== PRKAR1A – cAMP-dependent protein kinase type I-alpha regulatory subunit in Felis catus ==

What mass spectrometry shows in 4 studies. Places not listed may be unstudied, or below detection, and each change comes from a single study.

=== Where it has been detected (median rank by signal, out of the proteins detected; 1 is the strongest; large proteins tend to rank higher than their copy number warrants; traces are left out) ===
skeletal muscle | #620 of 2100 (1 study)
renal cortex | #1100 of 2600 (1 study)
brain | #780 of 1300 (1 study)
renal medulla | #1300 of 2400 (1 study)
oocytes | #1700 of 3200 (1 study)